**Mutant IDH1 versus IDH1 wild-type mouse glioblastoma neurospheres: negative-mode metabolites**

Neurosphere cultures derived from mouse glioblastomas that carry the same engineered driver lesions, with (NPAI) or without (NPA) mutant IDH1, were compared by untargeted reversed-phase LC-MS in negative ion mode. Mutant IDH1 converts 2-oxoglutarate to the oncometabolite 2-hydroxyglutarate, which inhibits many 2-oxoglutarate-dependent enzymes, including DNA and histone demethylases.

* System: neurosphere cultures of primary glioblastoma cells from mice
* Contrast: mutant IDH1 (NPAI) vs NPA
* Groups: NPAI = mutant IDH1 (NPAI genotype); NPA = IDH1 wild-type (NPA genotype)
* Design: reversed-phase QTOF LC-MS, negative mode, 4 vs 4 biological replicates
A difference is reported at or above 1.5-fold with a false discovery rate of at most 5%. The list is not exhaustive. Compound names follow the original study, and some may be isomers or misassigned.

Of 77 compounds compared, 3 were higher and 6 lower in “NPAI” than in “NPA”.

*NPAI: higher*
metabolite,factor,consistent_replicates,q
Orotic acid,4.9×,4/4,0.02
Glycerol 2-phosphate,3.4×,3/3,0.02
trans-Aconitic acid,2.2×,4/4,0.02

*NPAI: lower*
molecule,factor,consistent_replicates,q
Xanthine,4.2×,3/3,0.01
Cytidine,4×,4/4,0.009
Nervonic acid,2.4×,4/4,0.002
3-(4-Hydroxyphenyl)lactic acid,2×,4/4,0.002
N-Acetylalanine,1.9×,4/4,0.002

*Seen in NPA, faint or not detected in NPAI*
metabolite,replicates_detected
2-Hydroxy-3-methylbutyric acid,4/4

Several of the changes involve nucleotide metabolism: orotic acid, an intermediate of pyrimidine synthesis, is higher in the IDH1-mutant cells, while cytidine and the purine breakdown product xanthine are lower. Each genotype comes from a separately derived tumour culture, so some differences may reflect the individual culture and not the IDH1 mutation alone.